Title: Homo sapiens 15-oxoprostaglandin 13-reductase (ZADH2)

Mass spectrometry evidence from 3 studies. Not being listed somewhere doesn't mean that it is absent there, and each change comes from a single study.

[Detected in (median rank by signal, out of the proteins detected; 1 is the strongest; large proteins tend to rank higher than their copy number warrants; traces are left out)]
- NALM-6 cells; #4100 of 8100 (1 study)
- gingival fibroblasts (Homo sapiens with Human alphaherpesvirus 1); #3600 of 5200 (1 study)
- K562 cells; #4900 of 8100 (1 study)

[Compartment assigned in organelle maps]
- mitochondrion; NCI-H1975 cells, NCI-H2009 cells
- nucleus; NCI-H1568 cells